Metabolites in Toxoplasma gondii tachyzoites grown in human myotubes (HILIC negative mode)

Toxoplasma gondii tachyzoites, the fast-replicating stage of the parasite, were grown for two days inside myotubes differentiated from the immortalized human skeletal muscle line KD3. Parasites were released from host cells by needle passage, filtered to remove host debris and extracted in acetonitrile. The extracts were measured by hydrophilic interaction LC-MS in negative ion mode.

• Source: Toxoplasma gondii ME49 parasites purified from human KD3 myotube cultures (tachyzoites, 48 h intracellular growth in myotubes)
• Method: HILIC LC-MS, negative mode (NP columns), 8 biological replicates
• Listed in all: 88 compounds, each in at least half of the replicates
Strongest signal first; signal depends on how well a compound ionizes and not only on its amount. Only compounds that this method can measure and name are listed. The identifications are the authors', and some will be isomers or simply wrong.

Oleic acid; Lactic acid; Palmitic acid; Aspartic acid; Taurine; Myristic acid; Glutamic acid; Stearic acid; Succinimide; Succinic acid; Inosine; Linoleic acid; Hypoxanthine; Arachidonic acid; Uracil; Succinic semialdehyde; GABA; FA 9:0; Pyruvic acid; Leucine; Alanine; Phenylalanine; Isoleucine; Guanosine; Adenosine; Uridine; Adenine; N-Acetylaspartic acid; Lauric acid; Fumaric acid.
Glycerol; Hydroxyglutaric acid; Pentadecanoic acid; 2-Oxoglutaric acid; Nicotinic acid; Glycerophosphoglycerol; Nicotinamide; Cytidine; Guanine; Tretinoin; Caprylic acid; Acetylglycine; Malonic acid; Threonine 3-phosphate; Arabitol; 5-Aminolevulinic acid; Hexadecanal; Methyl linoleate; Phenylpyruvic acid; Phosphoglycolate; Tyrosyltyrosine; Hydroxyoctadecadienoic acid; N-Acetylglutamic acid; Oxononanoate; O-Succinylhomoserine; Glycerol 3-phosphate; Aconitic acid; Oxophosphonobutanoate; Oxodecanoylcysteamine; Myristoleic acid.
Heptanoic acid; Valeric acid; Glyceric acid; Thymine; Threonic acid; LPI; Hydroxybutyric acid; Oleoylethanolamide; Acetamidobutanoic acid; Glycerophosphoethanolamine; Phenolsulfonic acid; Threonine; Galactitol; Cresol sulfate; Oleoylglycine; Octadecanal; Glycerophosphoinositol; Orotic acid; Leucylvaline; Trehalose; Xanthosine; Acetylasparagine; Acetyl-5-methoxykynurenamine; Aspartylproline; Inositol; Cysteinesulfinic acid; Leucylleucine; Shikimic acid.

Long-chain fatty acids such as oleic, palmitic, myristic and stearic acid rank near the top, together with lactic, aspartic and glutamic acid. Tachyzoite preparations can carry some residual host-cell material, so not every metabolite need be of parasite origin.